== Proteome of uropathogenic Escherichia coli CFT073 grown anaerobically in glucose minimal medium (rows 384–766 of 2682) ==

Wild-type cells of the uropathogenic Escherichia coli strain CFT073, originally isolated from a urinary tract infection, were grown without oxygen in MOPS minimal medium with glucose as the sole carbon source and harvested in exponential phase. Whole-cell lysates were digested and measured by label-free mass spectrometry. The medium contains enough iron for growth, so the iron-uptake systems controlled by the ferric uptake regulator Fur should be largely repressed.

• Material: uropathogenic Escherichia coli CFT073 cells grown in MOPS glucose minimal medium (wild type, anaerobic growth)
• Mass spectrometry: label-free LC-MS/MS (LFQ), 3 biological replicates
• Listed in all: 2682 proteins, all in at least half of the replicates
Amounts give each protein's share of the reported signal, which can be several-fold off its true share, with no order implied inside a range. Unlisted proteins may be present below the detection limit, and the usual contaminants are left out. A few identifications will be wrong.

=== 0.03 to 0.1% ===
accB (Biotin carboxyl carrier protein of acetyl-CoA carboxylase); acrB (Multidrug efflux pump subunit AcrB); acs (Acetyl-coenzyme A synthetase); aldB (Aldehyde dehydrogenase B); apt (Adenine phosphoribosyltransferase); argS (Arginine--tRNA ligase); aroB (3-dehydroquinate synthase); aroK (Shikimate kinase 1); asnA (Aspartate--ammonia ligase); bamB (Outer membrane protein assembly factor BamB).
bamD (Outer membrane protein assembly factor BamD); c0651 (Methyltransferase type 12 domain-containing protein); c2158 (Sulfurtransferase); c2450 (Colibactin self-protection protein ClbS); c2543 (Protein YeeZ); c2558 (mannose-1-phosphate guanylyltransferase); c3693 (PLP-dependent lyase/thiolase); c5081 (Putative conserved protein); c5372 (Uncharacterized protein); clpP (ATP-dependent Clp protease proteolytic subunit).
cpxR (Transcriptional regulatory protein CpxR); cspB (Cold shock-like protein cspB); cspG (Cold shock-like protein CspG); cybC (Soluble cytochrome b562); cysB (HTH-type transcriptional regulator CysB); cysH (Phosphoadenosine 5'-phosphosulfate reductase); cysM (Cysteine synthase B); cysS (Cysteine--tRNA ligase); dacA (D-alanyl-D-alanine carboxypeptidase DacA); dapB (4-hydroxy-tetrahydrodipicolinate reductase).
dcyD (D-cysteine desulfhydrase); degQ (peptidase Do); deoC (Deoxyribose-phosphate aldolase); der (GTPase Der); dkgA (Methylglyoxal reductase DkgA); elaB (Protein ElaB); eptC (Phosphoethanolamine transferase EptC); fabH (Beta-ketoacyl-[acyl-carrier-protein] synthase III); ffh (Signal recognition particle protein); fklB (FKBP-type 22 kDa peptidyl-prolyl cis-trans isomerase).
folD (Bifunctional protein FolD); fruA (PTS system fructose-specific EIIB'BC component); fruB (Multiphosphoryl transfer protein); ftsA (Cell division protein FtsA); ftsY (Signal recognition particle receptor FtsY); fur (Ferric uptake regulation protein); gadC (Glutamate/gamma-aminobutyrate antiporter); galM (Aldose 1-epimerase); galU (UTP--glucose-1-phosphate uridylyltransferase); ghrB (Glyoxylate/hydroxypyruvate reductase B).
glgA (Glycogen synthase); glgC (Glucose-1-phosphate adenylyltransferase); glmU (Bifunctional protein GlmU); glnK (Nitrogen regulatory protein GlnK); glnQ (Glutamine transport ATP-binding protein glnQ); grxC (Glutaredoxin 3); gshB (Glutathione synthetase); gstA (Glutathione S-transferase GstA); hemL (Glutamate-1-semialdehyde 2,1-aminomutase); hflX (GTPase HflX).
ilvG (Acetolactate synthase); ilvH (Acetolactate synthase isozyme 3 small subunit); iscS (Cysteine desulfurase IscS); kdsD (Arabinose 5-phosphate isomerase KdsD); kpsD (KpsD protein); kpsF (Arabinose 5-phosphate isomerase KpsF); lepA (Elongation factor 4); lepB (Signal peptidase I); lexA (LexA repressor); lpp (Major outer membrane lipoprotein Lpp).
lptB (Lipopolysaccharide export system ATP-binding protein LptB); lpxA (Acyl-[acyl-carrier-protein]--UDP-N-acetylglucosamine O-acyltransferase); maeB (NADP-dependent malic enzyme); malP (Maltodextrin phosphorylase); manZ (PTS system mannose-specific EIID component); map (Methionine aminopeptidase); metB (Cystathionine gamma-synthase); metC (Cystathionine beta-lyase MetC); metH (Methionine synthase); mfd (Transcription-repair-coupling factor).
miaB (tRNA-2-methylthio-N(6)-dimethylallyladenosine synthase); minE (Cell division topological specificity factor); mrcB (Penicillin-binding protein 1B); mtnN (5'-methylthioadenosine/S-adenosylhomocysteine nucleosidase); nadB (L-aspartate oxidase); nfuA (Fe/S biogenesis protein NfuA); nikA (Nickel-binding periplasmic protein); nrdA (Ribonucleoside-diphosphate reductase 1 subunit alpha); ompF (Outer membrane protein F); pckA (Phosphoenolpyruvate carboxykinase (ATP)).
pdxB (Erythronate-4-phosphate dehydrogenase); pepB (Peptidase B); pepQ (Xaa-Pro dipeptidase); pepT (Peptidase T); pgl (6-phosphogluconolactonase); pgtB (histidine kinase); pmbA (Metalloprotease PmbA); potF (Putrescine-binding periplasmic protein); ppsA (Phosphoenolpyruvate synthase); prfA (Peptide chain release factor 1).
prfB (Peptide chain release factor RF2); prfC (Peptide chain release factor 3); proB (Glutamate 5-kinase); pspA (Phage shock protein A); purE (N5-carboxyaminoimidazole ribonucleotide mutase); purU (Formyltetrahydrofolate deformylase); pyrB (Aspartate carbamoyltransferase catalytic subunit); pyrC (Dihydroorotase); pyrD (Dihydroorotate dehydrogenase (quinone)); rcsB (Transcriptional regulatory protein RcsB).
relA (GTP pyrophosphokinase); ribE (Riboflavin synthase); rodZ (Cytoskeleton protein RodZ); rpmJ (Large ribosomal subunit protein bL36A); selD (Selenide, water dikinase); sspA (Stringent starvation protein A); stpA (DNA-binding protein StpA); suhB (Nus factor SuhB); talA (Transaldolase A); tatA (Sec-independent protein translocase protein TatA).
tbpA (Thiamine-binding periplasmic protein); tcyP (L-cystine transporter TcyP); thiD (Hydroxymethylpyrimidine/phosphomethylpyrimidine kinase); thiE (Thiamine-phosphate synthase); thiG (Thiazole synthase); thiM (Hydroxyethylthiazole kinase); thrB (Homoserine kinase); tktB (Transketolase); topA (DNA topoisomerase 1); trxB (Thioredoxin reductase).
tyrA (T-protein); tyrB (Aminotransferase); ubiK (Ubiquinone biosynthesis accessory factor UbiK); uspE (Universal stress protein E); wzzB (Chain length determinant protein); ybaB (Nucleoid-associated protein YbaB); ybeZ (PhoH-like protein); ybhC (Pectinesterase); ybiC (Hypothetical oxidoreductase ybiC); ybjU (Low specificity L-threonine aldolase).
ycaC (Protein ycaC); yciI (Protein YciI); ydcL (Uncharacterized lipoprotein YdcL); yebC (Probable transcriptional regulatory protein YebC); yfeX (Dye-decolorizing peroxidase YfeX); yfiA (Ribosome-associated factor Y); yfiF (Uncharacterized tRNA/rRNA methyltransferase YfiF); ygfZ (tRNA-modifying protein YgfZ); yggE (Uncharacterized protein YggE); yghU (Disulfide-bond oxidoreductase YghU).
ygiN (Probable quinol monooxygenase YgiN); yhdH (Protein yhdH); yhjN (Cyclic di-GMP-binding protein); yibN (Uncharacterized protein YibN); yicC (Endoribonuclease YicC); yidC (Membrane protein insertase YidC); yihD (Protein YihD); ynjE (Thiosulfate sulfurtransferase YnjE); yodA (ZinT domain-containing protein); yqhD (Hypothetical oxidoreductase yqhD).
zraP (Signaling pathway modulator ZraP).

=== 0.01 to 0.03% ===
acnA (Aconitate hydratase A); agp (Glucose-1-phosphatase); alaA (Glutamate-pyruvate aminotransferase AlaA); argE (Acetylornithine deacetylase); aroC (Chorismate synthase); aroP (Aromatic amino acid transport protein AroP); artP (Arginine transport ATP-binding protein ArtP); azoR (FMN-dependent NADH:quinone oxidoreductase); bamC (Outer membrane protein assembly factor BamC); bepA (Beta-barrel assembly-enhancing protease); bglA (6-phospho-beta-glucosidase bglA); bglX (Periplasmic beta-glucosidase); bioD2 (ATP-dependent dethiobiotin synthetase BioD 2); c0335 (PTS EIIB type-2 domain-containing protein); c1204 (Lipoprotein); c1843 (Glyceraldehyde-3-phosphate dehydrogenase); c2155 (Protein ynjB); c2405 (Helix-hairpin-helix domain-containing protein); c2460 (Putative polyketide synthase); c2560 (UDP-glucose 4-epimerase); c3012 (Arsenate reductase); c3176 (GnsB protein); c3655 (Antigen 43); can (Carbonic anhydrase 2); ccmH (Cytochrome c-type biogenesis protein CcmH); cfa (Cyclopropane-fatty-acyl-phospholipid synthase); chuS (Putative heme/hemoglobin transport protein); citE (Citrate lyase subunit beta).
citF (Citrate lyase alpha chain); clpA (ATP-dependent Clp protease ATP-binding subunit ClpA); codA (Cytosine deaminase); cpxA (Sensor protein CpxA); cra (Catabolite repressor/activator); cspA (Cold shock protein CspA); cspD (Cold shock-like protein CspD); cspI (Cold shock-like protein CspI); cydA (Cytochrome bd-I ubiquinol oxidase subunit 1); cysQ (3'(2'),5'-bisphosphate nucleotidase CysQ); dcrB (Inner membrane lipoprotein DcrB); ddlA (D-alanine--D-alanine ligase A); def (Peptide deformylase); deoA (Thymidine phosphorylase); dmsA (Dimethyl sulfoxide reductase DmsA); dnaJ (Chaperone protein DnaJ); dnaN (Beta sliding clamp); dolP (Outer membrane lipoprotein DolP); emrA (Multidrug export protein EmrA); erpA (Iron-sulfur cluster insertion protein ErpA); fbp (Fructose-1,6-bisphosphatase class 1); fis (DNA-binding protein Fis); folE (GTP cyclohydrolase 1); frdB (Fumarate reductase iron-sulfur subunit); frsA (Esterase FrsA); fruK (1-phosphofructokinase); fumA (Fumarate hydratase class I, aerobic); gadA (Glutamate decarboxylase alpha).
galF (UTP--glucose-1-phosphate uridylyltransferase); gcvP (Glycine dehydrogenase (decarboxylating)); gcvT (Aminomethyltransferase); glcB (Malate synthase G); glgB (1,4-alpha-glucan branching enzyme GlgB); glgP (Alpha-1,4 glucan phosphorylase); glnB (Nitrogen regulatory protein P-II 1); glnE (Bifunctional glutamine synthetase adenylyltransferase/adenylyl-removing enzyme); glnG (DNA-binding transcriptional regulator NtrC); glpX (Fructose-1,6-bisphosphatase class 2); gltL (Glutamate/aspartate transport ATP-binding protein gltL); glyQ (Glycine--tRNA ligase alpha subunit); gor (Glutathione reductase); gpt (Xanthine-guanine phosphoribosyltransferase); grpE (Protein GrpE); gshA (Glutamate--cysteine ligase); gss (Bifunctional glutathionylspermidine synthetase/amidase); gstB (Glutathione S-transferase GstB); gudD (Glucarate dehydratase); hchA (Protein/nucleic acid deglycase 1); hemX (Protein HemX); hemY (Protein HemY); hinT (Purine nucleoside phosphoramidase); hisH (Imidazole glycerol phosphate synthase subunit HisH); hisI (Histidine biosynthesis bifunctional protein HisIE); hisP (Histidine/lysine/arginine/ornithine transport ATP-binding protein HisP); hpt (Hypoxanthine phosphoribosyltransferase); hscA (Chaperone protein HscA).
hslV (ATP-dependent protease subunit HslV); hypE (Carbamoyl dehydratase HypE); ilvB (Acetolactate synthase isozyme 1 large subunit); iscU (Iron-sulfur cluster assembly scaffold protein IscU); ivy (Inhibitor of vertebrate lysozyme); kdgR (HTH-type transcriptional regulator KdgR); kdsB (3-deoxy-manno-octulosonate cytidylyltransferase); kpsE (Capsule polysaccharide export inner-membrane protein KpsE); ldhA (D-lactate dehydrogenase); lhgD (L-2-hydroxyglutarate dehydrogenase); livG (High-affinity branched-chain amino acid transport ATP-binding protein LivG); lpoA (Penicillin-binding protein activator LpoA); lysA (Diaminopimelate decarboxylase); mdoD (Glucans biosynthesis protein D); mdoG (Glucans biosynthesis protein G); menB (1,4-dihydroxy-2-naphthoyl-CoA synthase); metJ (Met repressor); mnaT (L-amino acid N-acyltransferase MnaT); mnmA (tRNA-specific 2-thiouridylase MnmA); mnmG (tRNA uridine 5-carboxymethylaminomethyl modification enzyme MnmG); mprA (Transcriptional repressor MprA); mrp (Iron-sulfur cluster carrier protein); mscM (Miniconductance mechanosensitive channel MscM); mtlA (PTS system mannitol-specific EIICBA component); mtlD (Mannitol-1-phosphate 5-dehydrogenase); murD (UDP-N-acetylmuramoylalanine--D-glutamate ligase); murE (UDP-N-acetylmuramoyl-L-alanyl-D-glutamate--2,6-diaminopimelate ligase); murF (UDP-N-acetylmuramoyl-tripeptide--D-alanyl-D-alanine ligase).
mutS (DNA mismatch repair protein MutS); nadC (Nicotinate-nucleotide pyrophosphorylase [carboxylating]); nagE (PTS system, N-acetylglucosamine-specific IIABC component); narG (Respiratory nitrate reductase 1 alpha chain); narY (Respiratory nitrate reductase 2 beta chain); nmpC (Outer membrane porin protein nmpC); nrdB (Ribonucleoside-diphosphate reductase 1 subunit beta); nrdD (Anaerobic ribonucleoside-triphosphate reductase); nuoB (NADH-quinone oxidoreductase subunit B); nuoE (NADH-quinone oxidoreductase subunit E); nusB (Transcription antitermination protein NusB); obg (GTPase Obg); oppF (Oligopeptide transport ATP-binding protein oppF); oxyR (Hydrogen peroxide-inducible genes activator); pcnB (Poly(A) polymerase I); pepP (Xaa-Pro aminopeptidase); pfkB (ATP-dependent 6-phosphofructokinase isozyme 2); pflA (Pyruvate formate-lyase 1-activating enzyme); pheA (Bifunctional chorismate mutase/prephenate dehydratase); pitA (Low-affinity inorganic phosphate transporter PitA); plsB (Glycerol-3-phosphate acyltransferase); pncB (Nicotinate phosphoribosyltransferase); potA (Spermidine/putrescine import ATP-binding protein PotA); ppk (Polyphosphate kinase); pqiB (Intermembrane transport protein PqiB); prsX (HTH-type transcriptional regulator PrsX); pssA (CDP-diacylglycerol--serine O-phosphatidyltransferase); pstS (Phosphate-binding protein PstS).
purK (N5-carboxyaminoimidazole ribonucleotide synthase); purR (HTH-type transcriptional repressor PurR); pyrF (Orotidine 5'-phosphate decarboxylase); pyrH (Uridylate kinase); pyrI (Aspartate carbamoyltransferase regulatory chain); qor (NADPH:quinone reductase); rbfA (Ribosome-binding factor A); rdgB (dITP/XTP pyrophosphatase); rdgC (Recombination-associated protein RdgC); rfaP (Lipopolysaccharide core heptose(I) kinase); ribB (3,4-dihydroxy-2-butanone 4-phosphate synthase); rlpA (Endolytic peptidoglycan transglycosylase RlpA); rnc (Ribonuclease 3); rob (Right origin-binding protein); rph (Ribonuclease PH); rpmE2 (Large ribosomal subunit protein bL31B); rraA (Regulator of ribonuclease activity A); rraB (Regulator of ribonuclease activity B); rsmC (Ribosomal RNA small subunit methyltransferase C); rsmH (Ribosomal RNA small subunit methyltransferase H); sbp (Sulfate-binding protein); sdhB (Succinate dehydrogenase iron-sulfur subunit); seqA (Negative modulator of initiation of replication); slyB (Outer membrane lipoprotein SlyB); slyD (FKBP-type peptidyl-prolyl cis-trans isomerase SlyD); solA (N-methyl-L-tryptophan oxidase); speC (ornithine decarboxylase); speE (Polyamine aminopropyltransferase).
sra (Stationary-phase-induced ribosome-associated protein); srmB (ATP-dependent RNA helicase SrmB); sseA (3-mercaptopyruvate sulfurtransferase); tas (Protein tas); tcyJ (L-cystine-binding protein TcyJ); tgt (Queuine tRNA-ribosyltransferase); thiF (Sulfur carrier protein ThiS adenylyltransferase); thyA (Thymidylate synthase); tldD (Metalloprotease TldD); tolC (Outer membrane protein TolC); tolQ (Tol-Pal system protein TolQ); ubiE (Ubiquinone/menaquinone biosynthesis C-methyltransferase UbiE); usg (USG-1 protein); uvrA (UvrABC system protein A); wecB (UDP-N-acetylglucosamine 2-epimerase); wecE (dTDP-4-amino-4,6-dideoxygalactose transaminase); yajC (Sec translocon accessory complex subunit YajC); yajG (Uncharacterized lipoprotein YajG); ybdK (Putative glutamate--cysteine ligase 2); ybeD (UPF0250 protein YbeD); ybiT (Probable ATP-binding protein YbiT); ycaO (Ribosomal protein S12 methylthiotransferase accessory factor YcaO); yccJ (Uncharacterized protein YccJ); yceH (UPF0502 protein YceH); ycfP (UPF0227 protein YcfP); ycgT (phosphoenolpyruvate--glycerone phosphotransferase); yciG (Uncharacterized protein YciG); ydbK (Pyruvate-flavodoxin oxidoreductase).
ydjA (Putative NAD(P)H nitroreductase YdjA); ydjN (Hypothetical symporter ydjN); yeeN (Probable transcriptional regulatory protein YeeN); yegP (UPF0339 protein YegP); yejK (Nucleoid-associated protein YejK); yfgM (Ancillary SecYEG translocon subunit); yfhM (Alpha-2-macroglobulin); ygaM (Uncharacterized protein YgaM); yhbL (Glyoxalase); yhbS (Uncharacterized N-acetyltransferase YhbS); yhbY (RNA-binding protein YhbY); yheS (Probable ATP-binding protein YheS); yhjL (Cellulose synthase operon protein C); yhjO (Cellulose synthase catalytic subunit [UDP-forming]); yjdM (Protein YjdM); yjfG (UDP-N-acetylmuramate--L-alanyl-gamma-D-glutamyl-meso-2,6-diaminoheptandioate ligase); yjgF (2-iminobutanoate/2-iminopropanoate deaminase); yjgR (Uncharacterized protein YjgR); ykgC (Probable pyridine nucleotide-disulfide oxidoreductase ykgC); yniC (Hexitol phosphatase B); yojN (Phosphotransferase RcsD); yraL (Ribosomal RNA small subunit methyltransferase I); yrdA (Protein YrdA); ytfQ (Galactofuranose-binding protein YtfQ); zapG (Z-ring associated protein G); zntA (P-type Zn(2+) transporter).